== Proteome of 3-day-old dark-grown myc2 mutant Arabidopsis thaliana seedlings (mock-treated) (1 to 443 of 3993) ==

Whole seedlings of an Arabidopsis myc2 mutant were grown in darkness for three days, mock-treated for two hours, then ground and analysed by isobaric-tag proteomics. MYC2 is a bHLH transcription factor that acts as the master regulator of jasmonate-responsive gene expression; it is released from JAZ repressors when jasmonate is perceived.

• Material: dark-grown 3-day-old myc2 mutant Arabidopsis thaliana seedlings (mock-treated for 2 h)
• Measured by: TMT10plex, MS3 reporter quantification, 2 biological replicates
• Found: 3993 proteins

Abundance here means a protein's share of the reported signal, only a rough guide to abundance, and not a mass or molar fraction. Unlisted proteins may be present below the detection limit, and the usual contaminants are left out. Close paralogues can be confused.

Gene	Description	Share (%)
CRC	12S seed storage protein CRC	0.99
At2g05580	Glycine-rich protein family	0.98
ICL	Isocitrate lyase	0.9
MS1	5-methyltetrahydropteroyltriglutamate--homocysteine methyltransferase 1	0.73
RPS27AC/RPS27AB/RPS27AA	Ubiquitin-ribosomal protein eS31x fusion protein	0.69
AT1G07930	GTP binding Elongation factor Tu family protein	0.64
CRA1	12S seed storage protein CRA1	0.63
rbcL	Ribulose bisphosphate carboxylase large chain	0.62
AT2S4	2S seed storage protein 4	0.49
GAPC1	Glyceraldehyde-3-phosphate dehydrogenase GAPC1, cytosolic	0.49
ACT7	Actin-7	0.49
SAHH1	Adenosylhomocysteinase 1	0.48
CRB	12S seed storage protein CRB	0.47
FBA8	Fructose-bisphosphate aldolase 8, cytosolic	0.47
HSP70-1	Heat shock 70 kDa protein 1	0.46
LEA29	Late embryogenesis abundant protein 29	0.43
AT2S3	2S seed storage protein 3	0.43
At5g40420	Oleosin 21.2 kDa	0.4
LOS1	Elongation factor 2	0.39
AT2S1	2S seed storage protein 1	0.39
MDH1	Malate dehydrogenase 1, cytoplasmic	0.32
NAI2	TSA1-like protein	0.32
ARP1	Large ribosomal subunit protein uL3z	0.32
PGK3	Phosphoglycerate kinase 3, cytosolic	0.32
MLS	Malate synthase	0.32
ACO3	Aconitate hydratase 3, mitochondrial	0.31
OL2	Oleosin 20.3 kDa	0.31
ENO2	Bifunctional enolase 2/transcriptional activator	0.29
CRD	12S seed storage protein CRD	0.28
At3g53040	Late embryogenesis abundant protein At3g53040	0.28
At3g17520	Late embryogenesis abundant protein (LEA) family protein	0.27
ATPA	ATP synthase subunit alpha, mitochondrial	0.27
RPL4A	Large ribosomal subunit protein uL4z	0.26
At4g23670	Polyketide cyclase/dehydrase and lipid transport superfamily protein	0.26
PDIL1-1	Protein disulfide isomerase-like 1-1	0.26
At2g32240	FUNCTIONS IN: molecular_function unknown	0.25
CTIMC	Triosephosphate isomerase, cytosolic	0.24
BIP2	Heat shock 70 kDa protein BIP2	0.24
CAT3	Catalase-3	0.24
HSP90-2	Heat shock protein 90-2	0.24
AHA2	ATPase 2, plasma membrane-type	0.23
HSP70-15	Heat shock 70 kDa protein 15	0.22
TUBA6	Tubulin alpha-6 chain	0.22
AAC1	ADP,ATP carrier protein 1, mitochondrial	0.22
PED1	3-ketoacyl-CoA thiolase 2, peroxisomal	0.21
CYP18-4	Peptidyl-prolyl cis-trans isomerase CYP18-4	0.21
CPN60B1	Chaperonin 60 subunit beta 1, chloroplastic	0.21
PCK1	Phosphoenolpyruvate carboxykinase (ATP) 1	0.21
CICDH	Cytosolic isocitrate dehydrogenase [NADP]	0.21
PBP1	PYK10-binding protein 1	0.2
RPS3C	Small ribosomal subunit protein uS3x	0.2
RPL8A	Large ribosomal subunit protein uL2z	0.2
SAM2	S-adenosylmethionine synthase 2	0.2
MFP2	Peroxisomal fatty acid beta-oxidation multifunctional protein MFP2	0.19
ANN1	Annexin D1	0.19
GRF1	14-3-3-like protein GF14 chi	0.19
HSP90-7	Endoplasmin homolog	0.18
CDC48A	Cell division control protein 48 homolog A	0.18
At5g08690/At5g08670/At5g08680	ATP synthase subunit beta-2, mitochondrial	0.18
PATL1	Patellin-1	0.18
CP29A	29 kDa ribonucleoprotein, chloroplastic	0.17
At3g01570	Oleosin 5	0.17
RPL5B	Large ribosomal subunit protein uL18y	0.17
AT5G62700.1	tubulin beta chain 3	0.17
MPPbeta	Probable mitochondrial-processing peptidase subunit beta, mitochondrial	0.17
PAP85	Vicilin-like seed storage protein At3g22640	0.16
At4g21020	Late embryogenesis abundant protein (LEA) family protein	0.16
AAE3	Oxalate--CoA ligase	0.16
RPL7B	Large ribosomal subunit protein uL30y	0.16
PDIL2-1	Protein disulfide-isomerase like 2-1	0.16
CYS6	Cysteine proteinase inhibitor 6	0.16
At2g42560	late embryogenesis abundant domain-containing protein / LEA domain-containing protein	0.16
HSP70-6	Heat shock 70 kDa protein 6, chloroplastic	0.16
RPS12A	Small ribosomal subunit protein eS12z	0.16
RPL7AA	Large ribosomal subunit protein eL8z	0.16
At1g57720	Probable elongation factor 1-gamma 2	0.16
CAT2	Catalase-2	0.16
UGP2	UTP--glucose-1-phosphate uridylyltransferase 2	0.15
TSN2	Ribonuclease TUDOR 2	0.15
GRF10	14-3-3-like protein GF14 epsilon	0.15
GRF3	14-3-3-like protein GF14 psi	0.15
OBAP2A	Oil body-associated protein 2A	0.15
ECP63	Late embryogenesis abundant protein ECP63	0.15
PPC1	Phosphoenolpyruvate carboxylase 1	0.15
HIRD11	Dehydrin HIRD11	0.15
NUCL1	Nucleolin 1	0.14
RPL17B	Large ribosomal subunit protein uL22y	0.14
RPL23AB/RPL23AA	Large ribosomal subunit protein uL23y	0.14
At1g53240	Malate dehydrogenase 1, mitochondrial	0.14
CPN60A1	Chaperonin 60 subunit alpha 1, chloroplastic	0.14
At2g20420	Succinate--CoA ligase [ADP-forming] subunit beta, mitochondrial	0.14
RPS8A	Small ribosomal subunit protein eS8z	0.14
RPL10A	Large ribosomal subunit protein uL16z	0.14
EBP1	ERBB-3 BINDING PROTEIN 1	0.14
VLN2	Villin-2	0.14
VHA-A	V-type proton ATPase catalytic subunit A	0.14
PORB	Protochlorophyllide reductase B, chloroplastic	0.14
HSP70-9	Heat shock 70 kDa protein 9, mitochondrial	0.14
CHC1	Clathrin heavy chain 1	0.13
At1g14950	Polyketide cyclase/dehydrase and lipid transport superfamily protein	0.13
LEA7	Late embryogenesis abundant protein 7	0.13
At1g09310	Protein of unknown function, DUF538	0.13
At5g59910/At3g46030/H2B/…	Histone H2B.11	0.13
ACX1	Peroxisomal acyl-coenzyme A oxidase 1	0.13
At4g25140	Oleosin 18.5 kDa	0.13
NDK1	Nucleoside diphosphate kinase 1	0.13
ADK1	Adenosine kinase 1	0.13
AVP1	Pyrophosphate-energized vacuolar membrane proton pump 1	0.13
MPT3	Mitochondrial phosphate carrier protein 3, mitochondrial	0.13
UGD3	UDP-glucose 6-dehydrogenase 3	0.13
CNX1	Calnexin homolog 1	0.13
ALATS	Alanine--tRNA ligase	0.13
HSP70-10	Heat shock 70 kDa protein 10, mitochondrial	0.13
At4g31830	unknown protein	0.12
RPL27AC/RPL27AB	Large ribosomal subunit protein uL15x	0.12
PLDALPHA1	Phospholipase D alpha 1	0.12
TIF3A1	Eukaryotic translation initiation factor 3 subunit A	0.12
RHM1	Trifunctional UDP-glucose 4,6-dehydratase/UDP-4-keto-6-deoxy-D-glucose 3,5-epimerase/UDP-4-keto-L-rhamnose-reductase RHM1	0.12
PGDH1	D-3-phosphoglycerate dehydrogenase 1, chloroplastic	0.12
CRT1	Calreticulin-1	0.12
RPS19A	Small ribosomal subunit protein eS19z	0.12
At1g23190	Probable phosphoglucomutase, cytoplasmic 1	0.12
TKL-1	Transketolase-1, chloroplastic	0.12
RGGC	RGG repeats nuclear RNA binding protein C	0.12
MDAR5	Monodehydroascorbate reductase, chloroplastic/mitochondrial	0.12
RPS23B/RPS23A	Small ribosomal subunit protein uS12y	0.12
TIF4A-2	Eukaryotic initiation factor 4A-2	0.12
CPN60	Chaperonin CPN60, mitochondrial	0.12
RACK1A	Small ribosomal subunit protein RACK1z	0.12
PATL2	Patellin-2	0.12
RBCS-2B/RBCS-3B/RBCS-1B	Ribulose bisphosphate carboxylase small subunit 2B, chloroplastic	0.12
APX1	L-ascorbate peroxidase 1, cytosolic	0.11
LTP2	Non-specific lipid-transfer protein 2	0.11
At4g34450	Coatomer subunit gamma	0.11
GLT1	Glutamate synthase 1 [NADH], chloroplastic	0.11
CSY3	Citrate synthase 3, peroxisomal	0.11
IAR4	Pyruvate dehydrogenase E1 component subunit alpha-2, mitochondrial	0.11
NSP1	Thiohydroximate-O-sulfate sulfur/sulfate-lyase (nitrile-forming) NSP1	0.11
RPS5A	Small ribosomal subunit protein uS7z	0.11
RPS6B	Small ribosomal subunit protein eS6y	0.11
RPS11A	Small ribosomal subunit protein uS17z	0.11
FMT	Clustered mitochondria protein	0.11
AXS1	UDP-D-apiose/UDP-D-xylose synthase 1	0.11
CCT4	T-complex protein 1 subunit delta	0.11
PDIL1-4	Protein disulfide isomerase-like 1-4	0.11
NUDT3	Nudix hydrolase 3	0.11
DIM	Delta(24)-sterol reductase	0.11
AT5G44310	Late embryogenesis abundant protein (LEA) family protein	0.11
PAF1/PAF2	Proteasome subunit alpha type-1-A	0.11
ASP2	Aspartate aminotransferase, cytoplasmic isozyme 1	0.1
TPP2	Tripeptidyl-peptidase 2	0.1
TIL	Temperature-induced lipocalin-1	0.1
AT5G01300	PEBP (phosphatidylethanolamine-binding protein) family protein	0.1
GRF2	14-3-3-like protein GF14 omega	0.1
ACLB-1	ATP-citrate synthase beta chain protein 1	0.1
ACT2/ACT8	Actin-2	0.1
UXS3	UDP-glucuronic acid decarboxylase 3	0.1
EIF(ISO)4G1	Eukaryotic translation initiation factor isoform 4G-1	0.1
NSP2	Thiohydroximate-O-sulfate sulfur/sulfate-lyase (nitrile-forming) NSP2	0.1
SRK2H	Serine/threonine-protein kinase SRK2H	0.1
SCP2	Sterol carrier protein 2	0.1
At1g09640	Probable elongation factor 1-gamma 1	0.1
JAL34	Jacalin-related lectin 34	0.1
ELF5A-2	Eukaryotic translation initiation factor 5A-2	0.1
CCT2	T-complex protein 1 subunit beta	0.1
VHA-C	V-type proton ATPase subunit C	0.1
RPL21E	Large ribosomal subunit protein eL21x/eL21w	0.1
GDI2	Guanosine nucleotide diphosphate dissociation inhibitor 2	0.1
MPA1	Puromycin-sensitive aminopeptidase	0.1
NIR1	Ferredoxin--nitrite reductase, chloroplastic	0.1
PPDK	Pyruvate, phosphate dikinase 1, chloroplastic	0.1
TWN2	Valine--tRNA ligase, mitochondrial 1	0.1
At2g21390	Coatomer subunit alpha-2	0.1
RGP1	UDP-arabinopyranose mutase 1	0.1
CYP18-3/CYP19-2	Peptidyl-prolyl cis-trans isomerase CYP18-3	0.1
ANN2	Annexin D2	0.099
AT1G18070	Translation elongation factor EF1A/initiation factor IF2gamma family protein	0.099
VHA-E1	V-type proton ATPase subunit E1	0.098
At2g36580	Pyruvate kinase family protein	0.097
ASP1	Aspartate aminotransferase, mitochondrial	0.097
NIT1	Nitrilase 1	0.097
CLPC1	Chaperone protein ClpC1, chloroplastic	0.096
PHOT1	Phototropin-1	0.096
METK4	S-adenosylmethionine synthase 4	0.096
FBA3	Fructose-bisphosphate aldolase 3, chloroplastic	0.096
CCT1	T-complex protein 1 subunit alpha	0.095
RPN2	Dolichyl-diphosphooligosaccharide--protein glycosyltransferase subunit 2	0.095
BXL2	Probable beta-D-xylosidase 2	0.095
MPPalpha1	Probable mitochondrial-processing peptidase subunit alpha-1, mitochondrial	0.095
ACX3	Acyl-coenzyme A oxidase 3, peroxisomal	0.094
At5g19510	Elongation factor 1-beta 2	0.094
VDAC2	Mitochondrial outer membrane protein porin 2	0.093
PGM1	2,3-bisphosphoglycerate-independent phosphoglycerate mutase 1	0.093
At4g18030	Probable methyltransferase PMT14	0.093
AT4G31340	myosin heavy chain-related	0.092
ACO1	Aconitate hydratase 1	0.092
ECA4	Calcium-transporting ATPase 4, endoplasmic reticulum-type	0.092
At4g22670	FAM10 family protein At4g22670	0.092
TSN1	Ribonuclease TUDOR 1	0.091
MUR1	GDP-mannose 4,6 dehydratase 2	0.091
At1g29470	Probable methyltransferase PMT24	0.091
VDAC1	Mitochondrial outer membrane protein porin 1	0.09
At3g58610	Ketol-acid reductoisomerase, chloroplastic	0.09
OBAP1A	Oil body-associated protein 1A	0.09
ASP3	Aspartate aminotransferase 3, chloroplastic	0.09
PME18	Pectinesterase/pectinesterase inhibitor 18	0.09
RPL32A	Large ribosomal subunit protein eL32z	0.088
RPS13B	Small ribosomal subunit protein uS15y	0.088
PRXIIE	Peroxiredoxin-2E, chloroplastic	0.088
At1g65010	Putative WEB family protein At1g65010, chloroplastic	0.088
UBP13	Ubiquitin C-terminal hydrolase 13	0.088
PME3	Pectinesterase/pectinesterase inhibitor 3	0.088
PP2AA1	Serine/threonine-protein phosphatase 2A 65 kDa regulatory subunit A alpha isoform	0.087
At5g08300	Succinate--CoA ligase [ADP-forming] subunit alpha-1, mitochondrial	0.087
PORA	Protochlorophyllide reductase A, chloroplastic	0.087
TUFA	Elongation factor Tu, mitochondrial	0.087
GDCST	Aminomethyltransferase, mitochondrial	0.087
RPSaA	Small ribosomal subunit protein uS2z	0.087
CCT3	T-complex protein 1 subunit gamma	0.087
AT2G35040	AICARFT/IMPCHase bienzyme family protein	0.086
At5g28840	GDP-mannose 3,5-epimerase	0.085
At3g05900	neurofilament protein-related	0.085
RPS20A	Small ribosomal subunit protein uS10z/uS10x	0.085
RPN3A	26S proteasome non-ATPase regulatory subunit 3 homolog A	0.085
CCT7	T-complex protein 1 subunit eta	0.085
PHYA	Phytochrome A	0.084
RPL13B	Large ribosomal subunit protein eL13z	0.084
RPL18AB	Large ribosomal subunit protein eL20y	0.084
PDIL1-2	Protein disulfide isomerase-like 1-2	0.084
At3g13930	Dihydrolipoyllysine-residue acetyltransferase component 2 of pyruvate dehydrogenase complex, mitochondrial	0.084
RPL14B	Large ribosomal subunit protein eL14y	0.083
PCAP1	Plasma membrane-associated cation-binding protein 1	0.083
At5g39570	Uncharacterized protein At5g39570	0.082
At4g10320	Isoleucine--tRNA ligase, cytoplasmic	0.082
At5g26710	Glutamate--tRNA ligase, cytoplasmic	0.082
VHA-B3	V-type proton ATPase subunit B3	0.082
At3g11710	Lysine--tRNA ligase, cytoplasmic	0.082
APM1	Aminopeptidase M1	0.082
RPL22B	Large ribosomal subunit protein eL22z	0.082
At5g05010	Coatomer subunit delta	0.082
RANBP1A	Ran-binding protein 1 homolog a	0.081
GRF6	14-3-3-like protein G-BOX factor 14 lambda	0.081
YchF1	Obg-like ATPase 1	0.081
PER69	Peroxidase 69	0.081
At1g26850	Probable methyltransferase PMT2	0.081
ATJ2	Chaperone protein dnaJ 2	0.08
TMN9	Transmembrane 9 superfamily member 9	0.08
XYL1	Alpha-xylosidase 1	0.08
RPS3AB	Small ribosomal subunit protein eS1y	0.08
AT5G50700	hydroxysteroid dehydrogenase 1	0.08
XTH4	Xyloglucan endotransglucosylase/hydrolase protein 4	0.08
AT5G13420.1	Aldolase-type TIM barrel family protein	0.08
MTHFR2	Methylenetetrahydrofolate reductase (NADH) 2	0.08
AT3G08030	Protein of unknown function, DUF642	0.079
PGK1	Phosphoglycerate kinase 1, chloroplastic	0.079
TCTP1	Translationally-controlled tumor protein 1	0.079
RPL23A	Large ribosomal subunit protein uL14x/uL14z/uL14y	0.079
CCT8	T-complex protein 1 subunit theta	0.078
DTC	Mitochondrial dicarboxylate/tricarboxylate transporter DTC	0.078
MLP28	MLP-like protein 28	0.078
GLO2/GLO1	Glycolate oxidase 2	0.078
At1g30230	Elongation factor 1-delta 1	0.078
SBT1.4	Subtilisin-like protease SBT1.4	0.078
CYTC-1	Cytochrome c-1	0.077
PPI1	Proton pump-interactor 1	0.077
RPS15AA/RPS15AD	Small ribosomal subunit protein uS8z/uS8w	0.077
RBG7	Glycine-rich RNA-binding protein 7	0.077
RPS4B/RPS4A	Small ribosomal subunit protein eS4y	0.076
BXL1	Beta-D-xylosidase 1	0.076
DRP2B	Dynamin-2B	0.076
CAP1	Cyclase-associated protein 1	0.076
RPS16C/RPS16A	Small ribosomal subunit protein uS9x	0.075
RPL36C	Large ribosomal subunit protein eL36x	0.075
RPL19A	Large ribosomal subunit protein eL19x	0.075
At1g52360	Coatomer subunit beta'-2	0.075
At1g29880	Glycine--tRNA ligase, mitochondrial 1	0.075
TRX3	Thioredoxin H3	0.075
ADF3	Actin-depolymerizing factor 3	0.074
RPL37AC	Large ribosomal subunit protein eL43y	0.074
APA1	Aspartic proteinase A1	0.074
AT1G70770.2	Protein of unknown function DUF2359, transmembrane	0.073
At2g28490	Vicilin-like seed storage protein At2g28490	0.073
RPL26A	Large ribosomal subunit protein uL24z	0.073
ALAAT1	Alanine aminotransferase 1, mitochondrial	0.073
RPL24B	Large ribosomal subunit protein eL24y	0.073
HSP90-5	Heat shock protein 90-5, chloroplastic	0.072
RPS9B	Small ribosomal subunit protein uS4z	0.072
OASA1	Cysteine synthase 1	0.072
At1g56580	Protein of unknown function, DUF538	0.072
CYP19-3	Peptidyl-prolyl cis-trans isomerase CYP19-3	0.071
RPL7C	Large ribosomal subunit protein uL30x	0.071
RABD2B	Ras-related protein RABD2b	0.071
RPN2A	26S proteasome non-ATPase regulatory subunit 1 homolog A	0.071
At5g13450	ATP synthase subunit O, mitochondrial	0.071
AT5G01670	NAD(P)-linked oxidoreductase superfamily protein	0.071
RPS7C	Small ribosomal subunit protein eS7x	0.071
PAG1	Proteasome subunit alpha type-3	0.071
NAA15	N-terminal acetyltransferase A complex auxiliary subunit NAA15	0.07
HSP90-3	Heat shock protein 90-3	0.07
FBA2	Fructose-bisphosphate aldolase 2, chloroplastic	0.07
FKBP62	Peptidyl-prolyl cis-trans isomerase FKBP62	0.07
CATHB3	Cathepsin B-like protease 3	0.07
GAPB	Glyceraldehyde-3-phosphate dehydrogenase GAPB, chloroplastic	0.07
ABCG35	ABC transporter G family member 35	0.07
MS2	5-methyltetrahydropteroyltriglutamate--homocysteine methyltransferase 2	0.07
At2g40290	Eukaryotic translation initiation factor 2 subunit alpha homolog	0.07
At3g55410	2-oxoglutarate dehydrogenase, E1 component	0.07
RPS2C	Small ribosomal subunit protein uS5x	0.069
AT4G36195	Serine carboxypeptidase S28 family protein	0.069
AT5G08570.1	Pyruvate kinase family protein	0.069
CAD9	Probable cinnamyl alcohol dehydrogenase 9	0.069
HDT2	Histone deacetylase HDT2	0.069
PFP-BETA1	Pyrophosphate--fructose 6-phosphate 1-phosphotransferase subunit beta 1	0.069
ACO2	Aconitate hydratase 2, mitochondrial	0.069
At1g60710	Probable aldo-keto reductase 4	0.069
NDPK3	Nucleoside diphosphate kinase III, chloroplastic/mitochondrial	0.069
GLN1-3	Glutamine synthetase cytosolic isozyme 1-3	0.068
PSL5	Probable glucan 1,3-alpha-glucosidase	0.068
FOLD2	Bifunctional protein FolD 2	0.068
ACX2	Acyl-coenzyme A oxidase 2, peroxisomal	0.068
BGLU23	Beta-glucosidase 23	0.068
PDIL1-3	Protein disulfide isomerase-like 1-3	0.068
ACC1	Acetyl-CoA carboxylase 1	0.068
BIG5	Brefeldin A-inhibited guanine nucleotide-exchange protein 5	0.068
HEMC	Porphobilinogen deaminase, chloroplastic	0.068
APX3	L-ascorbate peroxidase 3	0.068
atpB	ATP synthase subunit beta, chloroplastic	0.067
ACBP4	Acyl-CoA-binding domain-containing protein 4	0.067
MSD2	Superoxide dismutase [Mn] 2, mitochondrial	0.066
PETs	Polyprotein of EF-Ts, chloroplastic	0.066
RPS18A	Small ribosomal subunit protein uS13z/uS13y/uS13x	0.066
RHD3	Protein ROOT HAIR DEFECTIVE 3	0.066
At5g27470	Serine--tRNA ligase, cytoplasmic	0.066
BFRUCT3	Acid beta-fructofuranosidase 3, vacuolar	0.066
At5g40450	unknown protein	0.065
ABCF1	ABC transporter F family member 1	0.065
RPN1A	26S proteasome non-ATPase regulatory subunit 2 homolog A	0.065
At5g55070	Dihydrolipoyllysine-residue succinyltransferase component of 2-oxoglutarate dehydrogenase complex 1, mitochondrial	0.065
NSP5	Thiohydroximate-O-sulfate sulfur/sulfate-lyase (nitrile-forming) NSP5	0.065
FBA6	Fructose-bisphosphate aldolase 6, cytosolic	0.065
P23-1	Co-chaperone protein p23-1	0.065
PGD2	6-phosphogluconate dehydrogenase, decarboxylating 2	0.064
TMN2	Transmembrane 9 superfamily member 2	0.064
At2g21870	Probable ATP synthase 24 kDa subunit, mitochondrial	0.063
PGI1	Glucose-6-phosphate isomerase 1, chloroplastic	0.063
VAMP722/VAMP721	Vesicle-associated membrane protein 722	0.063
PAD1	Proteasome subunit alpha type-7-A	0.063
AGD7	ADP-ribosylation factor GTPase-activating protein AGD7	0.063
LAP1	Leucine aminopeptidase 1	0.063
ADH1	Alcohol dehydrogenase class-P	0.062
MDAR1	Monodehydroascorbate reductase 1, peroxisomal	0.062
At5g11560	catalytics	0.062
At2g20360	NADH dehydrogenase [ubiquinone] 1 alpha subcomplex subunit 9, mitochondrial	0.062
ERD14	Dehydrin ERD14	0.061
GLDP2	Glycine dehydrogenase (decarboxylating) 2, mitochondrial	0.061
RPL12C/RPL12A	Large ribosomal subunit protein bL12cx	0.061
UGT85A2	UDP-glycosyltransferase 85A2	0.061
KAB1	Probable voltage-gated potassium channel subunit beta	0.061
BCA4	Beta carbonic anhydrase 4	0.061
ECHIA	Probable enoyl-CoA hydratase 1, peroxisomal	0.061
CRT2	Calreticulin-2	0.061
PAE2	Proteasome subunit alpha type-5-B	0.06
UBA1	Ubiquitin-activating enzyme E1 1	0.06
CCT5	T-complex protein 1 subunit epsilon	0.06
At4g31480	Coatomer subunit beta-1	0.06
PER1	1-Cys peroxiredoxin PER1	0.06
CYP19-1	Peptidyl-prolyl cis-trans isomerase CYP19-1	0.06
At2g31390	Probable fructokinase-1	0.06
At4g23680	Polyketide cyclase/dehydrase and lipid transport superfamily protein	0.06
HSP70-14	Heat shock 70 kDa protein 14	0.06
RPL9B	Large ribosomal subunit protein uL6z/uL6y	0.06
RPP2B	Large ribosomal subunit protein P2y	0.059
CCOAOMT1	Caffeoyl-CoA O-methyltransferase 1	0.059
FDH1	Formate dehydrogenase, chloroplastic/mitochondrial	0.059
GRF5	14-3-3-like protein GF14 upsilon	0.059
RPL15B/RPL15A	Large ribosomal subunit protein eL15y	0.059
GLU2	Ferredoxin-dependent glutamate synthase 2, chloroplastic	0.059
CSY4	Citrate synthase 4, mitochondrial	0.059
AT2G34250	SecY protein transport family protein	0.059
PGM2	Probable 2,3-bisphosphoglycerate-independent phosphoglycerate mutase 2	0.059
At5g02240	Uncharacterized protein At5g02240	0.059
HOP2	Hsp70-Hsp90 organizing protein 2	0.058
CYOP	Probable cytosolic oligopeptidase A	0.058
RPS19C	Small ribosomal subunit protein eS19x	0.058
EMB1467	NADH dehydrogenase [ubiquinone] iron-sulfur protein 1, mitochondrial	0.058
RPL28A	Large ribosomal subunit protein eL28z	0.058
PYD1	Dihydropyrimidine dehydrogenase (NADP(+)), chloroplastic	0.057
MDAR2	Monodehydroascorbate reductase 2	0.057
IIL1	3-isopropylmalate dehydratase large subunit, chloroplastic	0.057
CYP20-3	Peptidyl-prolyl cis-trans isomerase CYP20-3, chloroplastic	0.057
PSRP2	Small ribosomal subunit protein cS22	0.057
NRS/ER	Bifunctional dTDP-4-dehydrorhamnose 3,5-epimerase/dTDP-4-dehydrorhamnose reductase	0.057
CYP83B1	Cytochrome P450 83B1	0.057
RPL36AA	Large ribosomal subunit protein eL42z/eL42y	0.057
PRXQ	Peroxiredoxin Q, chloroplastic	0.057
GDI1	Guanosine nucleotide diphosphate dissociation inhibitor 1	0.057
At2g27730	Uncharacterized protein At2g27730, mitochondrial	0.057
CPN20	20 kDa chaperonin, chloroplastic	0.057
RPL27B	Large ribosomal subunit protein eL27y	0.056
TIG	Trigger factor-like protein TIG, Chloroplastic	0.056
At5g16730	WEB family protein At5g16730, chloroplastic	0.056
RPL6B/RPL6C	Large ribosomal subunit protein eL6y	0.056
GSH1	Glutamate--cysteine ligase, chloroplastic	0.056
GLX1	Lactoylglutathione lyase GLX1	0.056
TSB1	Tryptophan synthase beta chain 1, chloroplastic	0.056
LOX1	Linoleate 9S-lipoxygenase 1	0.056
SHM4	Serine hydroxymethyltransferase 4	0.056
At5g11420	BIIDXI-like protein At5g11420	0.056
TOC159	Translocase of chloroplast 159, chloroplastic	0.056
CP29B	RNA-binding protein CP29B, chloroplastic	0.056
VLN3	Villin-3	0.056
RPP3B	Large ribosomal subunit protein P3y	0.056
RPL31B/RPL31A	Large ribosomal subunit protein eL31y	0.055
PREP1	Presequence protease 1, chloroplastic/mitochondrial	0.055
At1g76010	Alba DNA/RNA-binding protein	0.055
PBE1	Proteasome subunit beta type-5-A	0.055
MTHFR1	Methylenetetrahydrofolate reductase (NADH) 1	0.055
UGE1	Bifunctional UDP-glucose 4-epimerase and UDP-xylose 4-epimerase 1	0.055
CML13	Probable calcium-binding protein CML13	0.055
MOD1	Enoyl-[acyl-carrier-protein] reductase [NADH], chloroplastic	0.055
RPT1A	26S proteasome regulatory subunit 7 homolog A	0.055
PAB4	Polyadenylate-binding protein 4	0.055
IPP1	Isopentenyl-diphosphate Delta-isomerase I, chloroplastic	0.055
AIM1	Peroxisomal fatty acid beta-oxidation multifunctional protein AIM1	0.055
At5g16590	Probable inactive receptor kinase At5g16590	0.055
PRF2	Profilin-2	0.055
SYNC1	Asparagine--tRNA ligase, cytoplasmic 1	0.054
ACP2	Acyl carrier protein 2, chloroplastic	0.054
CHLI1	Magnesium-chelatase subunit ChlI-1, chloroplastic	0.054
CBSX3	CBS domain-containing protein CBSX3, mitochondrial	0.054
TUBB4	Tubulin beta-4 chain	0.054
AT1G70490.3	Ras-related small GTP-binding family protein	0.054
GSTU20	Glutathione S-transferase U20	0.054
SPS1	Sucrose-phosphate synthase 1	0.054
TIF3C1	Eukaryotic translation initiation factor 3 subunit C	0.054
ABCB4	ABC transporter B family member 4	0.054
rps5	Small ribosomal subunit protein uS5c	0.054
RPS7B	Small ribosomal subunit protein eS7y	0.054
NIFS1	Cysteine desulfurase, mitochondrial	0.054
PKP2	Plastidial pyruvate kinase 2	0.053
TIC110	Protein TIC110, chloroplastic	0.053
RAN1/RAN3/RAN2	GTP-binding nuclear protein Ran-1	0.053
RPL10AC	Large ribosomal subunit protein uL1x	0.053

Seed proteins (12S cruciferins, 2S albumins, oleosins, late embryogenesis abundant proteins) still rank among the most abundant. So do enzymes of oil mobilisation: isocitrate lyase and malate synthase of the glyoxylate cycle, peroxisomal 3-ketoacyl-CoA thiolase PED1, and the gluconeogenic enzyme PEP carboxykinase PCK1.